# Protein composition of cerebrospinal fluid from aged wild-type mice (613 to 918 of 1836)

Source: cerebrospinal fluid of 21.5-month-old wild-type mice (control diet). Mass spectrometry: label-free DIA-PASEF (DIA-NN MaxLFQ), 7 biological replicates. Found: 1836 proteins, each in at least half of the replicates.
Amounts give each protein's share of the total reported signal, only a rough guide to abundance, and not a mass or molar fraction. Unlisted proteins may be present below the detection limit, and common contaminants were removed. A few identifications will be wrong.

Gene name	Protein id	Share (ppm)	Detected in
Proc	P33587	150	7/7
Galm	Q8K157	150	7/7
Gsto1	O09131	150	7/7
Efnb2	P52800	150	7/7
Hmgb1	P63158	150	7/7
Blmh	Q8R016	150	7/7
Ren1	P06281	150	7/7
Cotl1	Q9CQI6	150	7/7
Sdf4	Q61112	150	7/7
Cntfr	O88507	150	7/7
Cacna2d2	Q6PHS9	150	7/7
Gkn3	Q9D0T7	140	7/7
Igkv19-93	A0A075B6D5	140	6/7
Asah1	Q9WV54	140	7/7
Dpp7	Q9ET22	140	7/7
Rtn4r	Q99PI8	140	7/7
Rarres2	Q9DD06	140	7/7
F13a1	Q8BH61	140	7/7
Spock1	Q62288	140	7/7
Cxcl16	Q8BSU2	140	7/7
Ndrg4	Q8BTG7	140	7/7
Eml2	Q7TNG5	140	7/7
Art3	Q8R2G4	140	7/7
Vcl	Q64727	140	7/7
Psmb7	P70195	140	6/7
Taldo1	Q93092	140	7/7
Heg1	E9Q7X6	140	7/7
Gpx1	P11352	140	7/7
Sort1	Q6PHU5	140	7/7
Ctsh	P49935	140	7/7
Cd248	Q91V98	140	7/7
Cacna2d3	Q9Z1L5	140	7/7
Ubqln2	Q9QZM0	140	7/7
Ube2n	P61089	140	7/7
Nefl	P08551	140	7/7
Ywhah	P68510	130	7/7
Tpt1	P63028	130	7/7
Mlec	Q6ZQI3	130	7/7
Ptgr1	Q91YR9	130	7/7
Orm2	P07361	130	7/7
Npy	P57774	130	6/7
Rgma	Q6PCX7	130	7/7
Manba	Q8K2I4	130	7/7
Tnfrsf1a	P25118	130	7/7
Rpl11	Q9CXW4	130	7/7
Apeh	Q8R146	130	7/7
Manf	Q9CXI5	130	7/7
Rnh1	Q91VI7	130	7/7
Acsm2	Q8K0L3	130	7/7
Sez6	Q7TSK2	130	7/7
Crip1	P63254	130	7/7
Pgrmc1	O55022	130	7/7
Frrs1l	B1AXV0	130	7/7
Grhpr	Q91Z53	130	7/7
Igfals	P70389	130	7/7
Ighv4-1	A0A075B5R5	130	6/7
Pfkm	P47857	130	7/7
Hgfac	Q9R098	130	7/7
Flna	Q8BTM8	130	7/7
Ywhaq	P68254	130	7/7
Tafa5	Q91WE9	130	7/7
Cryab	P23927	130	7/7
Ndrg2	Q9QYG0	130	7/7
Cachd1	Q6PDJ1	130	7/7
Capns1	O88456	130	7/7
Fgfr2	P21803	130	7/7
Cstb	Q62426	130	7/7
Ntng1	Q8R4G0	130	7/7
Sema4b	Q62179	130	7/7
Apoa2	P09813	120	5/7
Fasn	P19096	120	7/7
Clic1	Q9Z1Q5	120	7/7
Prdx4	O08807	120	7/7
Rab11b	P46638	120	7/7
Nefm	P08553	120	7/7
Lama2	Q60675	120	7/7
Gria4	Q9Z2W8	120	7/7
Slc39a6	Q8C145	120	7/7
Sorcs1	Q9JLC4	120	7/7
Sord	Q64442	120	7/7
Lama4	P97927	120	7/7
Mrc1	Q61830	120	7/7
Cdh8	P97291	120	7/7
Wdr1	O88342	120	7/7
Mst1	P26928	120	7/7
Gap43	P06837	120	7/7
Albfm1	F8VQ07	120	7/7
Pkp1	P97350	120	5/7
Ighv1-26	A0A075B5V0	120	7/7
Robo1	O89026	120	7/7
Nid2	O88322	120	7/7
Prep	Q9QUR6	120	7/7
Myl6	Q60605	120	7/7
Ywhab	Q9CQV8	120	7/7
Impa1	O55023	120	7/7
Galnt1	O08912	120	7/7
Pfn2	Q9JJV2	120	7/7
Scube1	Q6NZL8	120	7/7
Bsg	P18572	120	7/7
Itm2b	O89051	120	7/7
Ighv1-62-2	A0A075B680	120	7/7
Igkv6-15	A0A140T8M5	120	4/7
Acp2	P24638	120	7/7
Sptan1	P16546	120	7/7
Vat1	Q62465	110	7/7
Eif4a2/Eif4a1	P10630	110	7/7
Nptx2	O70340	110	7/7
Anxa1	P10107	110	7/7
Cmbl	Q8R1G2	110	7/7
Aldob	Q91Y97	110	6/7
Adss1	P28650	110	7/7
Pcmt1	P23506	110	7/7
Got2	P05202	110	7/7
Uba1	Q02053	110	7/7
Cat	P24270	110	7/7
Vasn	Q9CZT5	110	7/7
Ptprs	B0V2N1	110	7/7
Acsm1	Q91VA0	110	6/7
Efnb1	P52795	110	7/7
Aldh2	P47738	110	7/7
H2ac4/H2ac6/H2ac7/…	C0HKE1	110	7/7
Prcp	Q7TMR0	110	7/7
Mag	P20917	110	7/7
Inmt	P40936	110	7/7
Ddb1	Q3U1J4	110	7/7
Icam1	P13597	110	7/7
Hnrnpa2b1	O88569	110	7/7
Gpd1	P13707	110	7/7
Dnajc3	Q91YW3	110	7/7
Adamts1	P97857	110	7/7
Atp5f1a	Q03265	110	7/7
Nsfl1c	Q9CZ44	110	7/7
Icoslg	Q9JHJ8	110	7/7
Myl1	P05977	110	7/7
Ctnnb1/Jup	Q02248	110	5/7
Pgd	Q9DCD0	110	7/7
Psma6	Q9QUM9	100	7/7
Arf2	Q8BSL7	100	7/7
Idh2	P54071	100	7/7
Ptprf	A2A8L5	100	7/7
Gatd3	Q9D172	100	7/7
Apoc3	P33622	100	7/7
Mbl1	P39039	100	7/7
Rps3	P62908	100	7/7
Etfb	Q9DCW4	100	6/7
Rida	P52760	100	7/7
Ap2b1	Q9DBG3	100	7/7
Hspe1	Q64433	100	7/7
Arsa	P50428	100	7/7
Cbln3	Q9JHG0	100	7/7
Pygb	Q8CI94	100	7/7
Msn	P26041	100	7/7
Sorl1	O88307	100	7/7
Plk1	Q07832	100	6/7
Lcp1	Q61233	100	7/7
Ckmt2	Q6P8J7	100	7/7
Naga	Q9QWR8	99	7/7
Hsp90aa1	P07901	99	7/7
Pigr	O70570	98	7/7
Cdh4	P39038	98	7/7
Nlgn1	Q99K10	98	7/7
Rtn4rl2	Q7M6Z0	98	7/7
Mgat5	Q8R4G6	98	7/7
Tfrc	Q62351	98	7/7
Lmna	P48678	98	7/7
Igkv16-104	A0A0B4J1I1	97	7/7
Nenf	Q9CQ45	97	7/7
Slc3a2	P10852	97	7/7
Cd109	Q8R422	97	7/7
Man2a2	Q8BRK9	96	7/7
Tfpi	O54819	96	7/7
Gdi2	Q61598	96	7/7
Calb2	Q08331	96	7/7
Psme2	P97372	96	7/7
Heph	Q9Z0Z4	95	7/7
Cd83	O88324	95	7/7
Akap12	Q9WTQ5	95	7/7
Camk2a	P11798	95	7/7
Timp1	P12032	95	6/7
Adgrb1	Q3UHD1	94	7/7
Gnptg	Q6S5C2	94	7/7
Bpnt2	Q80V26	94	7/7
Rps5	P97461	94	7/7
Atp1a1	Q8VDN2	94	7/7
Nrp1	P97333	94	7/7
Oxct1	Q9D0K2	93	7/7
Eef1g	Q9D8N0	93	7/7
Cfhr1	Q61406	92	7/7
Mcam	Q8R2Y2	92	7/7
Bgn	P28653	92	7/7
Cnbp	P53996	92	6/7
Anxa3	O35639	92	7/7
Kcne5	Q9QZ26	92	7/7
Adgrl3	Q80TS3	91	7/7
Sncg	Q9Z0F7	91	7/7
Igsf21	Q7TNR6	91	7/7
Ptk7	Q8BKG3	91	7/7
Aspn	Q99MQ4	91	7/7
Npepps	Q11011	90	7/7
Habp2	Q8K0D2	90	7/7
Csf1	P07141	90	7/7
Mmp17	Q9R0S3	90	7/7
Hadh	Q61425	90	7/7
Ube2v1/Ube2v2	Q9CZY3	89	7/7
Slc38a10	Q5I012	89	7/7
Thbs2	Q03350	89	7/7
Col18a1	P39061	89	7/7
Acat2	Q8CAY6	89	7/7
Dcc	P70211	88	7/7
Akr1b10	G5E895	88	7/7
Acadm	P45952	88	7/7
Svep1	A2AVA0	88	7/7
Pla1a	Q8VI78	87	7/7
Fbln2	P37889	87	7/7
Endod1	Q8C522	87	7/7
Cdc42	P60766	87	7/7
Skp1	Q9WTX5	87	7/7
F13b	Q07968	87	7/7
Pcdh10	E9PXQ7	86	7/7
Selenom	Q8VHC3	86	7/7
Rpl26	P61255	86	6/7
Txnrd1	Q9JMH6	86	7/7
Cbr1	P48758	86	7/7
Fat2	Q5F226	86	7/7
Cdh15	P33146	85	7/7
Miox	Q9QXN5	85	7/7
Acadl	P51174	85	7/7
Cbln1	Q9R171	85	7/7
Cltc	Q68FD5	85	7/7
Masp1	P98064	84	7/7
Galnt2	Q6PB93	84	7/7
Epb41l2	O70318	84	7/7
Atp5f1b	P56480	84	7/7
Tnxb	A0A5F8MPH8	84	7/7
Sdha	Q8K2B3	83	7/7
Qdpr	Q8BVI4	83	7/7
Psmb8	P28063	83	7/7
Canx	P35564	82	7/7
Vwf	Q8CIZ8	82	7/7
Akr1b8	P45377	82	7/7
Cd59a	O55186	82	7/7
Psmb4	P99026	82	7/7
Cst6	Q9D1B1	81	5/7
Col6a3	E9PWQ3	81	7/7
Aspa	Q8R3P0	81	7/7
Vldlr	P98156	81	7/7
Adam22	Q9R1V6	80	7/7
Cmpk1	Q9DBP5	80	7/7
Ide	Q9JHR7	80	7/7
Dstn	Q9R0P5	80	7/7
Dpysl2	O08553	80	7/7
Sema3e	P70275	80	7/7
Shisa7	Q8C3Q5	79	4/7
Cst7	O89098	79	7/7
Hnrnpa3	Q8BG05	79	7/7
Nampt	Q99KQ4	79	7/7
H2-Q4	Q8HWB2	79	6/7
Clic4	Q9QYB1	79	7/7
Igkv4-86	A0A075B5L5	79	7/7
Ccl19	O70460	79	7/7
Psma3	O70435	78	7/7
Rpl27a	P14115	78	7/7
Ighv1-81	A0A075B5Y4	78	7/7
Stip1	Q60864	78	7/7
Smoc1	Q8BLY1	78	7/7
Ighv7-1	A0A075B5S2	78	7/7
Vwa7	Q9JHA8	78	7/7
Atp1b2	P14231	78	6/7
Adamtsl4	Q80T21	77	7/7
Cntn6	Q9JMB8	77	7/7
Dmp1	O55188	77	6/7
Cd84	Q18PI6	77	7/7
Wars1	P32921	77	6/7
Rad23b	P54728	77	7/7
Lap3	Q9CPY7	76	7/7
Eif5a	P63242	76	7/7
Myl11	P97457	76	7/7
Fkbp2	P45878	76	6/7
Lman1	Q9D0F3	76	7/7
Plod3	Q9R0E1	76	7/7
Col16a1	Q8BLX7	75	6/7
Tagln2	Q9WVA4	75	7/7
Lrp8	Q924X6	75	7/7
Tpm3-rs7	D3Z2H9	75	7/7
Lrp11	Q8CB67	75	7/7
Nefh	P19246	75	7/7
Axl	Q00993	75	7/7
Hint1	P70349	75	6/7
Fbn1	Q61554	75	7/7
Cdh11	P55288	74	7/7
Psmb1	O09061	74	7/7
Rpl13a	P19253	74	6/7
Cand1	Q6ZQ38	74	7/7
Cald1	E9QA15	74	7/7
Pcdh17	E9PXF0	73	7/7
Hdhd2	Q3UGR5	73	7/7
Hspa1l	P16627	73	7/7
Rpl14	Q9CR57	73	7/7
Cltb	Q6IRU5	73	7/7
Gss	P51855	73	7/7
Smpdl3a	P70158	72	7/7
Cfl2	P45591	72	7/7
Adh5	P28474	72	7/7
Mog	Q61885	72	7/7
Lamb1	P02469	72	7/7
Rhoc/Rhoa	Q62159	72	7/7